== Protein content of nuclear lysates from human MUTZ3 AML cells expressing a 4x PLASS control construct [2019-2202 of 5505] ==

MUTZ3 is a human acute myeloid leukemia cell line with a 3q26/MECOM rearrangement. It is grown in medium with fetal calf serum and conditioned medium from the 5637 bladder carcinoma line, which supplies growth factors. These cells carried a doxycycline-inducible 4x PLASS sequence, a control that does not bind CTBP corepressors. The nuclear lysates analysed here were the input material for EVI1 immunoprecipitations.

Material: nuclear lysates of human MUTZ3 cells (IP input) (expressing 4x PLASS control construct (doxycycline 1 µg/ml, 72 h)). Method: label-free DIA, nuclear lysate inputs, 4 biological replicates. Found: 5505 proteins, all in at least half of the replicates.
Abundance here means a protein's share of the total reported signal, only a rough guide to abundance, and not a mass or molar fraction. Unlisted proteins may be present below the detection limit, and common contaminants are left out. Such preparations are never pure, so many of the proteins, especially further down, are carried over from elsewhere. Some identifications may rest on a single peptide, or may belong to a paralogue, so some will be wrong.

Mitochondrial ribonuclease P catalytic subunit (PRORP): 54 ppm; Clathrin light chain A (CLTA): 54 ppm; Neutral alpha-glucosidase AB (GANAB): 54 ppm; Lysine-specific demethylase 2A (KDM2A): 54 ppm; Plexin-B2 (PLXNB2): 54 ppm; Isoform of P60228, Eukaryotic translation initiation factor 3 subunit E (EIF3E): 54 ppm; 28S rRNA (cytosine-C(5))-methyltransferase (NSUN5): 54 ppm; Anaphase-promoting complex subunit 4 (ANAPC4): 54 ppm; PHD finger protein 3 (PHF3): 54 ppm; Nuclear migration protein nudC (NUDC): 54 ppm; HLA class I histocompatibility antigen, alpha chain E (HLA-E): 54 ppm; Phosphatidylinositol 3,4,5-trisphosphate 5-phosphatase 2 (INPPL1): 54 ppm; Dolichyl pyrophosphate Man9GlcNAc2 alpha-1,3-glucosyltransferase (ALG6): 54 ppm; AF4/FMR2 family member 1 (AFF1): 54 ppm; Mitochondrial import inner membrane translocase subunit Tim17-B (TIMM17B): 54 ppm; Dolichyl-diphosphooligosaccharide--protein glycosyltransferase subunit MAGT1 (MAGT1): 54 ppm; Large ribosomal subunit protein eL43 (RPL37A): 54 ppm; Exocyst complex component 1 (EXOC1): 54 ppm; Putative divalent cation/proton antiporter TMEM165 (TMEM165): 54 ppm.
RNA-binding protein RO60 (RO60): 53 ppm; Periodic tryptophan protein 2 homolog (PWP2): 53 ppm; Long-chain-fatty-acid--CoA ligase 5 (ACSL5): 53 ppm; RAD51-associated protein 1 (RAD51AP1): 53 ppm; Phosphatidylinositol 4,5-bisphosphate 3-kinase catalytic subunit gamma isoform (PIK3CG): 53 ppm; Lymphocyte function-associated antigen 3 (CD58): 53 ppm; 3'-5' exoribonuclease 1 (ERI1): 53 ppm; Tyrosyl-DNA phosphodiesterase 1 (TDP1): 53 ppm; T-complex protein 1 subunit delta (CCT4): 53 ppm; Zinc finger protein 787 (ZNF787): 53 ppm; Zinc finger and BTB domain-containing protein 44 (ZBTB44): 53 ppm; Ubiquinol-cytochrome c reductase complex assembly factor 1 (UQCC1): 53 ppm; Bifunctional purine biosynthesis protein ATIC (ATIC): 53 ppm; CLIP-associating protein 1 (CLASP1): 53 ppm; Pseudouridylate synthase 1 homolog (PUS1): 53 ppm; Protein FRA10AC1 (FRA10AC1): 53 ppm; Ethylmalonyl-CoA decarboxylase (ECHDC1): 53 ppm; Polycomb protein SUZ12 (SUZ12): 53 ppm; Threonine--tRNA ligase, mitochondrial (TARS2): 53 ppm.
Chromatin assembly factor 1 subunit A (CHAF1A): 53 ppm; BCL11 transcription factor A (BCL11A): 52 ppm; Glycophorin-C (GYPC): 52 ppm; Histone-lysine N-methyltransferase EHMT1 (EHMT1): 52 ppm; DISP complex protein LRCH3 (LRCH3): 52 ppm; Signal peptidase complex subunit 3 (SPCS3): 52 ppm; Transcription factor E2F4 (E2F4): 52 ppm; NADH dehydrogenase [ubiquinone] iron-sulfur protein 7, mitochondrial (NDUFS7): 52 ppm; Ryanodine receptor 2 (RYR2): 52 ppm; Origin recognition complex subunit 6 (ORC6): 52 ppm; Polyhomeotic-like protein 2 (PHC2): 52 ppm; Histone-lysine N-methyltransferase NSD3 (NSD3): 52 ppm; Leucine-rich repeat-containing protein 40 (LRRC40): 52 ppm; Vesicle-associated membrane protein-associated protein B/C (VAPB): 52 ppm; WW domain-binding protein 4 (WBP4): 52 ppm; Protein FAM50A (FAM50A): 52 ppm; Signal peptidase complex catalytic subunit SEC11A (SEC11A): 52 ppm; Periphilin-1 (PPHLN1): 52 ppm; Core histone macro-H2A.1 (MACROH2A1): 52 ppm.
Carabin (TBC1D10C): 52 ppm; Integrator complex subunit 1 (INTS1): 52 ppm; Nucleolar and spindle-associated protein 1 (NUSAP1): 52 ppm; Large ribosomal subunit protein mL48 (MRPL48): 52 ppm; Putative neutrophil cytosol factor 1B (NCF1B/NCF1): 52 ppm; Amino acid transporter heavy chain SLC3A2 (SLC3A2): 52 ppm; SH3 domain-binding glutamic acid-rich-like protein 3 (SH3BGRL3): 52 ppm; Large ribosomal subunit protein bL28m (MRPL28): 52 ppm; Condensin complex subunit 2 (NCAPH): 51 ppm; Chromodomain Y-like protein (CDYL): 51 ppm; DNA-binding protein RFX2 (RFX2): 51 ppm; ESF1 homolog (ESF1): 51 ppm; Differentially expressed in FDCP 6 homolog (DEF6): 51 ppm; THAP domain-containing protein 11 (THAP11): 51 ppm; Upstream stimulatory factor 2 (USF2): 51 ppm; Transmembrane emp24 domain-containing protein 4 (TMED4): 51 ppm; GEM-interacting protein (GMIP): 51 ppm; Large ribosomal subunit protein uL30m (MRPL30): 51 ppm; Nuclear protein localization protein 4 homolog (NPLOC4): 51 ppm.
Arf-GAP domain and FG repeat-containing protein 1 (AGFG1): 51 ppm; Guanine nucleotide-binding protein subunit alpha-15 (GNA15): 51 ppm; Tyrosine-protein phosphatase non-receptor type 2 (PTPN2): 51 ppm; PX domain-containing protein kinase-like protein (PXK): 51 ppm; General transcription factor IIE subunit 1 (GTF2E1): 51 ppm; Pre-mRNA-splicing factor ATP-dependent RNA helicase PRP16 (DHX38): 51 ppm; T-cell acute lymphocytic leukemia protein 1 (TAL1): 51 ppm; Nuclear pore complex protein Nup98-Nup96 (NUP98): 51 ppm; Zinc finger E-box-binding homeobox 2 (ZEB2): 51 ppm; Leucine-rich repeat-containing protein 41 (LRRC41): 51 ppm; Carnitine O-palmitoyltransferase 1, liver isoform (CPT1A): 51 ppm; Casein kinase I isoform delta (CSNK1D): 51 ppm; Isoform of A2RUS2, DENN domain-containing protein 3 (DENND3): 51 ppm; Protein lin-9 homolog (LIN9): 51 ppm; Cytohesin-4 (CYTH4): 51 ppm; Vesicle transport protein GOT1B (GOLT1B): 51 ppm; Very-long-chain enoyl-CoA reductase (TECR): 51 ppm; Tyrosine-protein kinase Tec (TEC): 50 ppm; Cleavage and polyadenylation specificity factor subunit 2 (CPSF2): 50 ppm.
Translation initiation factor eIF2B subunit delta (EIF2B4): 50 ppm; Nuclear pore complex protein Nup133 (NUP133): 50 ppm; Filamin-B (FLNB): 50 ppm; Eukaryotic peptide chain release factor GTP-binding subunit ERF3A (GSPT1): 50 ppm; Isoform of Q96S06, Lipase maturation factor (LMF1): 50 ppm; Proto-oncogene vav (VAV1): 50 ppm; Zinc finger and BTB domain-containing protein 40 (ZBTB40): 50 ppm; PHD finger protein 21A (PHF21A): 50 ppm; CD109 antigen (CD109): 50 ppm; E3 ubiquitin-protein ligase Hakai (CBLL1): 50 ppm; U4/U6.U5 tri-snRNP-associated protein 1 (SART1): 50 ppm; Alpha-amylase 1B (AMY1B/AMY1C/AMY1A): 50 ppm, detected in 3 of 4; Cystatin-B (CSTB): 50 ppm; Large ribosomal subunit protein mL55 (MRPL55): 50 ppm; E3 SUMO-protein ligase PIAS4 (PIAS4): 50 ppm; Pre-mRNA-splicing factor SLU7 (SLU7): 50 ppm; Polyhomeotic-like protein 3 (PHC3): 50 ppm; Zinc finger CCHC-type and RNA-binding motif-containing protein 1 (ZCRB1): 50 ppm; Anaphase-promoting complex subunit 2 (ANAPC2): 50 ppm.
Centrosomal protein of 170 kDa (CEP170): 50 ppm; Regulator of nonsense transcripts 2 (UPF2): 50 ppm; Cytosolic endo-beta-N-acetylglucosaminidase (ENGASE): 50 ppm; M-phase phosphoprotein 6 (MPHOSPH6): 50 ppm; 5'-3' exonuclease PLD4 (PLD4): 50 ppm; AP-3 complex subunit sigma-1 (AP3S1): 50 ppm; ADP-ribosylation factor 4 (ARF4): 50 ppm; Non-structural maintenance of chromosomes element 4 homolog A (NSMCE4A): 50 ppm; Small ribosomal subunit protein uS14m (MRPS14): 50 ppm; ATP-dependent RNA helicase DHX8 (DHX8): 50 ppm; Pre-mRNA-splicing factor CWC22 homolog (CWC22): 50 ppm; Growth arrest-specific protein 7 (GAS7): 50 ppm; Large ribosomal subunit protein uL14m (MRPL14): 50 ppm; A-kinase anchor protein 17A (AKAP17A): 49 ppm; UAP56-interacting factor (FYTTD1): 49 ppm; Helicase-like transcription factor (HLTF): 49 ppm; WD repeat-containing protein 1 (WDR1): 49 ppm; Zinc finger protein 362 (ZNF362): 49 ppm; UBX domain-containing protein 8 (UBXN8): 49 ppm.
Hydroxyacylglutathione hydrolase, mitochondrial (HAGH): 49 ppm; Integrin beta-1 (ITGB1): 49 ppm; Zinc fingers and homeoboxes protein 1 (ZHX1): 49 ppm; Sorting nexin-6 (SNX6): 49 ppm; SYNJ2BP-COX16 readthrough, Cytochrome c oxidase assembly protein COX16 homolog, mitochondrial (SYNJ2BP-COX16): 49 ppm; Inositol 1,4,5-trisphosphate-gated calcium channel ITPR1 (ITPR1): 49 ppm; SLC35A4 upstream open reading frame protein (SLC35A4): 49 ppm; Large ribosomal subunit protein bL34m (MRPL34): 49 ppm; readthrough, Glu-AdT subunit C (H0YIV9): 49 ppm; mRNA export factor RAE1 (RAE1): 49 ppm; Transmembrane 9 superfamily member 2 (TM9SF2): 49 ppm; Trifunctional enzyme subunit beta, mitochondrial (HADHB): 49 ppm; FLYWCH family member 2 (FLYWCH2): 49 ppm; Heme A synthase COX15 (COX15): 49 ppm; ADP-ribosylation factor 5 (ARF5): 49 ppm; RecQ-like DNA helicase BLM (BLM): 49 ppm; Zinc finger and BTB domain-containing protein 2 (ZBTB2): 49 ppm; ATP-dependent DNA/RNA helicase DHX36 (DHX36): 49 ppm; Mediator of RNA polymerase II transcription subunit 22 (MED22): 49 ppm.
5-cytosine rRNA methyltransferase NSUN4 (NSUN4): 49 ppm; CYFIP-related Rac1 interactor B (CYRIB): 49 ppm; DNA topoisomerase 3-alpha (TOP3A): 49 ppm; Splicing factor YJU2 (YJU2): 49 ppm; Serine/threonine-protein kinase VRK2 (VRK2): 49 ppm; Krueppel-like factor 13 (KLF13): 49 ppm; MAU2 chromatid cohesion factor homolog (MAU2): 49 ppm; Signal peptidase complex subunit 2 (SPCS2): 49 ppm; DnaJ homolog subfamily A member 2 (DNAJA2): 49 ppm; Isoform of Q15020, Squamous cell carcinoma antigen recognized by T-cells 3 (SART3): 49 ppm; NADH-ubiquinone oxidoreductase chain 2 (MT-ND2): 49 ppm; Protein FAM136A (FAM136A): 48 ppm; Translation initiation factor eIF2B subunit alpha (EIF2B1): 48 ppm; Heat shock protein beta-1 (HSPB1): 48 ppm; Sorting nexin-12 (SNX12): 48 ppm; Nuclear pore complex protein Nup205 (NUP205): 48 ppm; DNA-directed RNA polymerases I and III subunit RPAC2 (POLR1D): 48 ppm; Kinetochore protein NDC80 homolog (NDC80): 48 ppm; Enoyl-[acyl-carrier-protein] reductase, mitochondrial (MECR): 48 ppm.
Flavin reductase (NADPH) (BLVRB): 48 ppm; Isocitrate dehydrogenase [NADP], mitochondrial (IDH2): 48 ppm; Isoform of Q96RU3, FNBP1 protein (FNBP1): 48 ppm; Small ribosomal subunit protein bS21m (MRPS21): 48 ppm; Transcription factor E2F3 (E2F3): 48 ppm; Holocytochrome c-type synthase (HCCS): 48 ppm; Coatomer subunit gamma-1 (COPG1): 48 ppm; Steroid hormone receptor ERR1 (ESRRA): 48 ppm; Leukocyte receptor cluster member 8 (LENG8): 48 ppm; Vam6/Vps39-like protein (VPS39): 48 ppm; Integrator complex subunit 12 (INTS12): 47 ppm; Histone-lysine N-methyltransferase EHMT2 (EHMT2): 47 ppm; eIF5-mimic protein 2 (BZW1): 47 ppm.